Title: Plasmodium falciparum IMP1-like protein, putative (PF3D7_0730400)

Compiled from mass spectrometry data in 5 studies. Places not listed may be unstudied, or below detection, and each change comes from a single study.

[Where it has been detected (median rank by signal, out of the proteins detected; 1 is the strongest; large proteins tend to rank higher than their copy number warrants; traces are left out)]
* gametocytes  no. 940 of 4300 (1 study)
* cultured cells (Plasmodium falciparum with Homo sapiens)  no. 760 of 2600 (1 study)
* cultured cells  no. 1300 of 4100 (1 study)
* stage V gametocytes  no. 1400 of 2300 (1 study)
* asexual blood stage (Plasmodium falciparum with Homo sapiens)  no. 4100 of 5900 (1 study)

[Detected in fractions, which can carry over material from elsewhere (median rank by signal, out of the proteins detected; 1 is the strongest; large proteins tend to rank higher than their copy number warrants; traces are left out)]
* gametocytes, 25-35% sucrose fraction  no. 250 of 1600 (1 study)

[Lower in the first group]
* GD1 knockout vs wild type, day 3, in Plasmodium falciparum gametocytes in cultured human red blood cells: 1.5x (n=5)